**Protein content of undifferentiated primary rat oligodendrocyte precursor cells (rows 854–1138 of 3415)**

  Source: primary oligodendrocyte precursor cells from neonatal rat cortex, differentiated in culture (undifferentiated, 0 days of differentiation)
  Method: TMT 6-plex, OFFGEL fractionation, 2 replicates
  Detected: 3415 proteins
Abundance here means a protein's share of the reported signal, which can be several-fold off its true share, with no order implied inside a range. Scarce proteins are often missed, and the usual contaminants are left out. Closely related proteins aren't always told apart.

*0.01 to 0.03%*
  Aacs
  Abcd3
  Acadvl
  Acp2
  Acp6
  Acss1
  Adrm1
  Agfg1
  Agl
  Ahcyl1
  Aif1
  Ak2
  Aldh2
  Alyref
  Ampd2
  Ank2
  Anxa3
  Anxa7
  Ap1g1
  Ap2s1
  Ap3b2
  Api5
  Aprt
  Arf4
  Arf5
  Arf6
  Arhgap1
  Arpc5l
  Asns
  Atad3a
  Atp1b3
  Atp5if1
  Atp5mf
  Atp6v1d
  Atrn
  Banf1
  Bckdha
  Casp3
  Cbr1
  Ccdc47
  Cfl2
  Chchd3
  Chmp1b
  Chmp2a
  Ckap4
  Clcn6
  Clip2
  Clptm1
  Cnn3
  Cnpy2
  Cops4
  Cops6
  Coro7
  Cox7a2
  Cpne1
  Crkl
  Csnk2a1
  Cul1
  Cul2
  Cul3
  Cul5
  Dbn1
  Dbnl
  Dbt
  Dctn4
  Ddah2
  Ddx23
  Ddx46
  Decr1
  Dhfr
  Dkc1
  Dnajb11
  Dnajc8
  Dpm1
  Dync1i2
  Echdc1
  Eef1e1
  Efhd2
  Eif3f
  Eif3i
  Eif3l
  Elmo1
  Elob
  Erap1
  Erlin2
  Fabp7
  Fahd2a
  Fbl
  Fkbp15
  Fkbp3
  Fnta
  Fuca1
  G3bp2
  Gaa
  Gbas
  Gbf1
  Gfm1
  Gfpt1
  Gmds
  Gmps
  Gnb1
  Gng12
  Gpm6a
  Grb2
  Grpel1
  Gss
  Gsta4
  Gstm1
  Gsto1
  Gtf2i
  Gtf3c4
  Gtpbp1
  H2afy2
  Hagh
  Hdac2
  Hnrnpll
  Hnrnpul1
  Hnrnpul2
  Ide
  Idh3B
  Idh3g
  Idi1
  Il1rap
  Ilk
  Inpp5f
  Ipo9
  Itgav
  Itgb1
  Ivd
  Kifbp
  Lamp1
  Lancl1
  Lgals1
  Lman2
  LOC100360940
  LOC684828
  Lrrc59
  Lsm4
  Lta4h
  Lypla2
  M0RAX7 Uncharacterized protein
  M6pr
  Man2b1
  Manf
  Map1lc3b
  Map1s
  Map6
  Mbp
  Mcm4
  Metap2
  Mrps34
  Mta1
  Mta2
  Mvd
  Mvp
  Naga
  Napa
  Ncam1
  Ndufa4
  Ndufb9
  Ndufs2
  Ndufs3
  Ndufs8
  Nedd4
  Nln
  Nme3
  Nsun2
  Nucb1
  Nudt5
  Nup93
  Ogt
  P4ha1
  Pabpc4
  Pabpn1
  Pacs2
  Parp1
  Pcca
  Pccb
  Pcsk1n
  Pcyox1l
  Pfkp
  Pfn2
  Pgap1
  Pgrmc2
  Picalm
  Pithd1
  Pls3
  Pmm2
  Pmpcb
  Ppm1b
  Ppme1
  Ppp1r7
  Ppp5c
  Ppp6c
  Ppp6r3
  Prep
  Prkar2a
  Prkca
  Prkra
  Prmt1
  Prmt5
  Prpsap2
  Psap
  Psmd6
  Psme1
  Ptgr2
  Ptpn9
  Qdpr
  Rab1b
  Rab21
  Rab31
  Rab35
  Rab3a
  Rabggta
  Reep5
  Rheb
  Rhot1
  Rlbp1
  Rnh1
  Rnpep
  Rock1
  Rpl22
  Rpl9
  Rplp2
  Rps14
  Rps23
  Rps29
  Rras2
  Rsu1
  Ruvbl1
  Sap18
  Sec11a
  Sec24a
  Sec61b
  Serbp1
  Sf3a3
  Sh3pxd2b
  Shmt1
  Skp1
  Slc25a1
  Slc25a11
  Smc3
  Snrpa1
  Snx12
  Snx3
  Snx6
  Sord
  Spag9
  Specc1
  Srp54
  Stt3a
  Stt3b
  Suclg1
  Sumo2
  Supt16h
  Supt5h
  Tbc1d15
  Tcerg1
  Thrap3
  Tial1
  Timm50
  Tmem167a
  Tmx3
  Tns3
  Tom1l2
  Tpp1
  Tpt1
  Trove2
  Tspan3
  Txndc9
  Uchl1
  Ugp2
  Ugt8
  Uso1
  Usp14
  Usp7
  Usp9x
  Vbp1
  Vps11
  Vps29
  Vps4a
  Vwa5a
  Xrcc1
  Ythdf3
  Zwint